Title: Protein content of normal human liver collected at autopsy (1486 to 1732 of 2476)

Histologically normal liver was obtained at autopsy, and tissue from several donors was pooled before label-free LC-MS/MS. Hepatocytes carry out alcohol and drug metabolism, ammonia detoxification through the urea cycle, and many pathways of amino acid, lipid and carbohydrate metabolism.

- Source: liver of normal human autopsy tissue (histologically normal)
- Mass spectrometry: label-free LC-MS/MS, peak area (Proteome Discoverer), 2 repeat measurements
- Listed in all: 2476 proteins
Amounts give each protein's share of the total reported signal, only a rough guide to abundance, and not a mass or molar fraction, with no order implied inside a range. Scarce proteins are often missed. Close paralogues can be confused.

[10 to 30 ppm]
- AADAT (Kynurenine/alpha-aminoadipate aminotransferase, mitochondrial) [Q8N5Z0]
- ABCA6 (ATP-binding cassette sub-family A member 6) [Q8N139]
- ABCF1 (ATP-binding cassette sub-family F member 1) [Q8NE71]
- ACACA (Acetyl-CoA carboxylase 1) [Q13085]
- ACAD9 (Complex I assembly factor ACAD9, mitochondrial) [Q9H845]
- ACP2 (Lysosomal acid phosphatase) [P11117]
- ACSM5 (Acyl-coenzyme A synthetase ACSM5, mitochondrial) [Q6NUN0]
- ACTR1B (Beta-centractin) [P42025]
- ADSL (Adenylosuccinate lyase) [P30566]
- AFMID (Kynurenine formamidase) [Q63HM1]
- AIMP1 (Aminoacyl tRNA synthase complex-interacting multifunctional protein 1) [Q12904]
- AMPD2 (AMP deaminase 2) [Q01433]
- ANG (Angiogenin) [P03950]
- ANK2 (Ankyrin-2) [Q01484]
- ANKFY1 (Rabankyrin-5) [Q9P2R3]
- AP1G1 (AP-1 complex subunit gamma-1) [O43747]
- AP1M1 (AP-1 complex subunit mu-1) [Q9BXS5]
- AP2S1 (AP-2 complex subunit sigma) [P53680]
- APOOL (MICOS complex subunit MIC27) [Q6UXV4]
- ARMT1 (Damage-control phosphatase ARMT1) [Q9H993]
- ARPC5L (Actin-related protein 2/3 complex subunit 5-like protein) [Q9BPX5]
- ATL3 (Atlastin-3) [Q6DD88]
- ATP5ME (ATP synthase F(0) complex subunit e, mitochondrial) [P56385]
- ATP6V1E1 (V-type proton ATPase subunit E 1) [P36543]
- ATP6V1H (V-type proton ATPase subunit H) [Q9UI12]
- BROX (BRO1 domain-containing protein BROX) [Q5VW32]
- C5 (Complement C5) [P01031]
- CA14 (Carbonic anhydrase 14) [Q9ULX7]
- CAB39 (Calcium-binding protein 39) [Q9Y376]
- CAB39L (Calcium-binding protein 39-like) [Q9H9S4]
- CALU (Calumenin) [O43852]
- CCAR1 (Cell division cycle and apoptosis regulator protein 1) [Q8IX12]
- CCDC47 (PAT complex subunit CCDC47) [Q96A33]
- CD44 (CD44 antigen) [P16070]
- CD47 (Leukocyte surface antigen CD47) [Q08722]
- CDC37 (Hsp90 co-chaperone Cdc37) [Q16543]
- CDH2 (Cadherin-2) [P19022]
- CDS2 (Phosphatidate cytidylyltransferase 2) [O95674]
- CLEC4M (C-type lectin domain family 4 member M) [Q9H2X3]
- CLIC4 (Chloride intracellular channel protein 4) [Q9Y696]
- COPE (Coatomer subunit epsilon) [O14579]
- COPZ1 (Coatomer subunit zeta-1) [P61923]
- COQ5 (2-methoxy-6-polyprenyl-1,4-benzoquinol methylase, mitochondrial) [Q5HYK3]
- CORO1A (Coronin-1A) [P31146]
- CORO1C (Coronin-1C) [Q9ULV4]
- CPOX (Oxygen-dependent coproporphyrinogen-III oxidase, mitochondrial) [P36551]
- CPQ (Carboxypeptidase Q) [Q9Y646]
- CROCC (Rootletin) [Q5TZA2]
- CROT (Peroxisomal carnitine O-octanoyltransferase) [Q9UKG9]
- CRYM (Ketimine reductase mu-crystallin) [Q14894]
- CSE1L (Exportin-2) [P55060]
- CTNND1 (Catenin delta-1) [O60716]
- CUTA (Protein CutA) [O60888]
- CYFIP1 (Cytoplasmic FMR1-interacting protein 1) [Q7L576]
- CYFIP2 (Cytoplasmic FMR1-interacting protein 2) [Q96F07]
- DAZAP1 (DAZ-associated protein 1) [Q96EP5]
- DCPS (m7GpppX diphosphatase) [Q96C86]
- DDAH2 (Putative hydrolase DDAH2) [O95865]
- DDI2 (Protein DDI1 homolog 2) [Q5TDH0]
- DIAPH1 (Protein diaphanous homolog 1) [O60610]
- DNAJA1 (DnaJ homolog subfamily A member 1) [P31689]
- DNAJB11 (DnaJ homolog subfamily B member 11) [Q9UBS4]
- DPY30 (Protein dpy-30 homolog) [Q9C005]
- DPYD (Dihydropyrimidine dehydrogenase [NADP(+)]) [Q12882]
- DTX3L (E3 ubiquitin-protein ligase DTX3L) [Q8TDB6]
- EFHD1 (EF-hand domain-containing protein D1) [Q9BUP0]
- EHD2 (EH domain-containing protein 2) [Q9NZN4]
- EIF3H (Eukaryotic translation initiation factor 3 subunit H) [O15372]
- EIF3K (Eukaryotic translation initiation factor 3 subunit K) [Q9UBQ5]
- EIF3L (Eukaryotic translation initiation factor 3 subunit L) [Q9Y262]
- ELAVL1 (ELAV-like protein 1) [Q15717]
- ENOSF1 (Mitochondrial enolase superfamily member 1) [Q7L5Y1]
- EPB42 (Protein 4.2) [P16452]
- EPPK1 (Epiplakin) [P58107]
- EWSR1 (RNA-binding protein EWS) [Q01844]
- F8 (Coagulation factor VIII) [P00451]
- F9 (Coagulation factor IX) [P00740]
- FARP1 (FERM, ARHGEF and pleckstrin domain-containing protein 1) [Q9Y4F1]
- FCGRT (IgG receptor FcRn large subunit p51) [P55899]
- FMR1 (Fragile X messenger ribonucleoprotein 1) [Q06787]
- FOLR2 (Folate receptor beta) [P14207]
- FXR1 (RNA-binding protein FXR1) [P51114]
- FXR2 (RNA-binding protein FXR2) [P51116]
- GBP1 (Guanylate-binding protein 1) [P32455]
- GBP2 (Guanylate-binding protein 2) [P32456]
- GCC2 (GRIP and coiled-coil domain-containing protein 2) [Q8IWJ2]
- GCLC (Glutamate--cysteine ligase catalytic subunit) [P48506]
- GCN1 (Stalled ribosome sensor GCN1) [Q92616]
- GGCT (Gamma-glutamylcyclotransferase) [O75223]
- GGCX (Vitamin K-dependent gamma-carboxylase) [P38435]
- GGT1 (Glutathione hydrolase 1 proenzyme) [P19440]
- GMPPB (Mannose-1-phosphate guanylyltransferase catalytic subunit beta) [Q9Y5P6]
- GMPR2 (GMP reductase 2) [Q9P2T1]
- GNG12 (Guanine nucleotide-binding protein G(I)/G(S)/G(O) subunit gamma-12) [Q9UBI6]
- GOSR2 (Golgi SNAP receptor complex member 2) [O14653]
- GPS1 (COP9 signalosome complex subunit 1) [Q13098]
- GPX2 (Glutathione peroxidase 2) [P18283]
- H1-10 (Histone H1.10) [Q92522]
- H1-5 (Histone H1.5) [P16401]
- HAO2 (2-Hydroxyacid oxidase 2) [Q9NYQ3]
- HDAC1 (Histone deacetylase 1) [Q13547]
- HDAC2 (Histone deacetylase 2) [Q92769]
- HK3 (Hexokinase-3) [P52790]
- HMGB3 (High mobility group protein B3) [O15347]
- HPRT1 (Hypoxanthine-guanine phosphoribosyltransferase) [P00492]
- IARS1 (Isoleucine--tRNA ligase, cytoplasmic) [P41252]
- IDH3A (Isocitrate dehydrogenase [NAD] subunit alpha, mitochondrial) [P50213]
- IGFALS (Insulin-like growth factor-binding protein complex acid labile subunit) [P35858]
- IGKV2-28 (Immunoglobulin kappa variable 2-28) [A0A075B6P5]
- IGKV2D-30 (Immunoglobulin kappa variable 2D-30) [A0A075B6S6]
- ISG15 (Ubiquitin-like protein ISG15) [P05161]
- KDSR (3-ketodihydrosphingosine reductase) [Q06136]
- KHDRBS1 (KH domain-containing, RNA-binding, signal transduction-associated protein 1) [Q07666]
- LBP (Lipopolysaccharide-binding protein) [P18428]
- LGALS3BP (Galectin-3-binding protein) [Q08380]
- LIMS1 (LIM and senescent cell antigen-like-containing domain protein 1) [P48059]
- LPGAT1 (Acyl-CoA:lysophosphatidylglycerol acyltransferase 1) [Q92604]
- LRPAP1 (Alpha-2-macroglobulin receptor-associated protein) [P30533]
- LRRK2 (Leucine-rich repeat serine/threonine-protein kinase 2) [Q5S007]
- MAN2B1 (Lysosomal alpha-mannosidase) [O00754]
- MAP4 (Microtubule-associated protein 4) [P27816]
- MARS1 (Methionine--tRNA ligase, cytoplasmic) [P56192]
- MAT2B (Methionine adenosyltransferase 2 subunit beta) [Q9NZL9]
- MCCC1 (Methylcrotonoyl-CoA carboxylase subunit alpha, mitochondrial) [Q96RQ3]
- MCEE (Methylmalonyl-CoA epimerase, mitochondrial) [Q96PE7]
- MESD (LRP chaperone MESD) [Q14696]
- MRC1 (Macrophage mannose receptor 1) [P22897]
- MT-ATP8 (ATP synthase F(0) complex subunit 8) [P03928]
- MTX2 (Metaxin-2) [O75431]
- MYO1C (Unconventional myosin-Ic) [O00159]
- NAGA (Alpha-N-acetylgalactosaminidase) [P17050]
- NAP1L1 (Nucleosome assembly protein 1-like 1) [P55209]
- NAPB (Beta-soluble NSF attachment protein) [Q9H115]
- NAT8 (N-acetyltransferase 8) [Q9UHE5]
- NDUFA7 (NADH dehydrogenase [ubiquinone] 1 alpha subcomplex subunit 7) [O95182]
- NDUFA8 (NADH dehydrogenase [ubiquinone] 1 alpha subcomplex subunit 8) [P51970]
- NDUFB8 (NADH dehydrogenase [ubiquinone] 1 beta subcomplex subunit 8, mitochondrial) [O95169]
- NDUFV3 (NADH dehydrogenase [ubiquinone] flavoprotein 3, mitochondrial) [P56181]
- NHERF2 (Na(+)/H(+) exchange regulatory cofactor NHE-RF2) [Q15599]
- NHLRC3 (NHL repeat-containing protein 3) [Q5JS37]
- NOMO1 (BOS complex subunit NOMO1) [Q15155]
- NOMO2 (BOS complex subunit NOMO2) [Q5JPE7]
- NONO (Non-POU domain-containing octamer-binding protein) [Q15233]
- NUBP2 (Cytosolic Fe-S cluster assembly factor NUBP2) [Q9Y5Y2]
- OCIAD1 (OCIA domain-containing protein 1) [Q9NX40]
- OSTF1 (Osteoclast-stimulating factor 1) [Q92882]
- PAPSS2 (Bifunctional 3'-phosphoadenosine 5'-phosphosulfate synthase 2) [O95340]
- PC (Pyruvate carboxylase, mitochondrial) [P11498]
- PDZK1 (Na(+)/H(+) exchange regulatory cofactor NHE-RF3) [Q5T2W1]
- PGAM5 (Serine/threonine-protein phosphatase PGAM5, mitochondrial) [Q96HS1]
- PHKB (Phosphorylase b kinase regulatory subunit beta) [Q93100]
- PHYHD1 (Phytanoyl-CoA dioxygenase domain-containing protein 1) [Q5SRE7]
- PICALM (Phosphatidylinositol-binding clathrin assembly protein) [Q13492]
- PIK3AP1 (Phosphoinositide 3-kinase adapter protein 1) [Q6ZUJ8]
- PLAA (Phospholipase A-2-activating protein) [Q9Y263]
- PLCH1 (1-phosphatidylinositol 4,5-bisphosphate phosphodiesterase eta-1) [Q4KWH8]
- PLIN3 (Perilipin-3) [O60664]
- PLOD3 (Multifunctional procollagen lysine hydroxylase and glycosyltransferase LH3) [O60568]
- PMPCA (Mitochondrial-processing peptidase subunit alpha) [Q10713]
- PNKD (Probable thioesterase PNKD) [Q8N490]
- PPIE (Peptidyl-prolyl cis-trans isomerase E) [Q9UNP9]
- PPP2R2D (Serine/threonine-protein phosphatase 2A 55 kDa regulatory subunit B delta isoform) [Q66LE6]
- PPP4C (Serine/threonine-protein phosphatase 4 catalytic subunit) [P60510]
- PRKACB (cAMP-dependent protein kinase catalytic subunit beta) [P22694]
- PRKAR1A (cAMP-dependent protein kinase type I-alpha regulatory subunit) [P10644]
- PRODH2 (Hydroxyproline dehydrogenase) [Q9UF12]
- PSMB4 (Proteasome subunit beta type-4) [P28070]
- PSMB7 (Proteasome subunit beta type-7) [Q99436]
- PSMB9 (Proteasome subunit beta type-9) [P28065]
- PSMD5 (26S proteasome non-ATPase regulatory subunit 5) [Q16401]
- PSMD8 (26S proteasome non-ATPase regulatory subunit 8) [P48556]
- PTPRA (Receptor-type tyrosine-protein phosphatase alpha) [P18433]
- PTPRC (Receptor-type tyrosine-protein phosphatase C) [P08575]
- PTPRCAP (Protein tyrosine phosphatase receptor type C-associated protein) [Q14761]
- PTPRZ1 (Receptor-type tyrosine-protein phosphatase zeta) [P23471]
- PTRH2 (Peptidyl-tRNA hydrolase 2, mitochondrial) [Q9Y3E5]
- PYCARD (Apoptosis-associated speck-like protein containing a CARD) [Q9ULZ3]
- RAB17 (Ras-related protein Rab-17) [Q9H0T7]
- RAB21 (Ras-related protein Rab-21) [Q9UL25]
- RABGGTA (Geranylgeranyl transferase type-2 subunit alpha) [Q92696]
- RAD23A (UV excision repair protein RAD23 homolog A) [P54725]
- RAP1GDS1 (Rap1 GTPase-GDP dissociation stimulator 1) [P52306]
- RBBP4 (Histone-binding protein RBBP4) [Q09028]
- RBBP7 (Histone-binding protein RBBP7) [Q16576]
- RBBP9 (Serine hydrolase RBBP9) [O75884]
- RBM14 (RNA-binding protein 14) [Q96PK6]
- RBM47 (RNA-binding protein 47) [A0AV96]
- RIT1 (GTP-binding protein Rit1) [Q92963]
- RMDN2 (Regulator of microtubule dynamics protein 2) [Q96LZ7]
- RPA2 (Replication protein A 32 kDa subunit) [P15927]
- RPL32 (Large ribosomal subunit protein eL32) [P62910]
- RPL37A (Large ribosomal subunit protein eL43) [P61513]
- RPS16 (Small ribosomal subunit protein uS9) [P62249]
- RUVBL2 (RuvB-like 2) [Q9Y230]
- S100A10 (Protein S100-A10) [P60903]
- SAT2 (Thialysine N-epsilon-acetyltransferase) [Q96F10]
- SCAMP1 (Secretory carrier-associated membrane protein 1) [O15126]
- SCFD1 (Sec1 family domain-containing protein 1) [Q8WVM8]
- SCLY (Selenocysteine lyase) [Q96I15]
- SDS (L-serine dehydratase/L-threonine deaminase) [P20132]
- SDSL (Serine dehydratase-like) [Q96GA7]
- SEC24C (Protein transport protein Sec24C) [P53992]
- SEC63 (Translocation protein SEC63 homolog) [Q9UGP8]
- SEL1L (Protein sel-1 homolog 1) [Q9UBV2]
- SERPINC1 (Antithrombin-III) [P01008]
- SFXN2 (Sideroflexin-2) [Q96NB2]
- SLC30A7 (Zinc transporter 7) [Q8NEW0]
- SLC39A11 (Zinc transporter ZIP11) [Q8N1S5]
- SLC67A1 (Solute carrier family 67 member A1) [Q96BI1]
- SLITRK4 (SLIT and NTRK-like protein 4) [Q8IW52]
- SNRPA (U1 small nuclear ribonucleoprotein A) [P09012]
- SNRPB (Small nuclear ribonucleoprotein-associated proteins B and B') [P14678]
- SNRPB2 (U2 small nuclear ribonucleoprotein B'') [P08579]
- SNRPD1 (Small nuclear ribonucleoprotein Sm D1) [P62314]
- SNX2 (Sorting nexin-2) [O60749]
- SRPRA (Signal recognition particle receptor subunit alpha) [P08240]
- SSB (Lupus La protein) [P05455]
- STAT3 (Signal transducer and activator of transcription 3) [P40763]
- STT3B (Dolichyl-diphosphooligosaccharide--protein glycosyltransferase subunit STT3B) [Q8TCJ2]
- SUN2 (SUN domain-containing protein 2) [Q9UH99]
- SYNM (Synemin) [O15061]
- TBC1D24 (TBC1 domain family member 24) [Q9ULP9]
- THEM6 (Protein THEM6) [Q8WUY1]
- TIMM13 (Mitochondrial import inner membrane translocase subunit Tim13) [Q9Y5L4]
- TM9SF3 (Transmembrane 9 superfamily member 3) [Q9HD45]
- TMEM167A (Protein kish-A) [Q8TBQ9]
- TMEM33 (Transmembrane protein 33) [P57088]
- TNS2 (Tensin-2) [Q63HR2]
- TNS3 (Tensin-3) [Q68CZ2]
- TOLLIP (Toll-interacting protein) [Q9H0E2]
- TPMT (Thiopurine S-methyltransferase) [P51580]
- TPR (Nucleoprotein TPR) [P12270]
- TSTD1 (Thiosulfate:glutathione sulfurtransferase) [Q8NFU3]
- TWF2 (Twinfilin-2) [Q6IBS0]
- TXN2 (Thioredoxin, mitochondrial) [Q99757]
- U2AF2 (Splicing factor U2AF 65 kDa subunit) [P26368]
- UBE2K (Ubiquitin-conjugating enzyme E2 K) [P61086]
- UBE2M (NEDD8-conjugating enzyme Ubc12) [P61081]
- UBXN4 (UBX domain-containing protein 4) [Q92575]
- UCHL3 (Ubiquitin carboxyl-terminal hydrolase isozyme L3) [P15374]
- UFL1 (E3 UFM1-protein ligase 1) [O94874]
- UGT2A3 (UDP-glucuronosyltransferase 2A3) [Q6UWM9]
- UPF1 (Regulator of nonsense transcripts 1) [Q92900]
- UQCRB (Cytochrome b-c1 complex subunit 7) [P14927]
- VPS4A (Vacuolar protein sorting-associated protein 4A) [Q9UN37]
- XPNPEP1 (Xaa-Pro aminopeptidase 1) [Q9NQW7]
- YARS1 (Tyrosine--tRNA ligase, cytoplasmic) [P54577]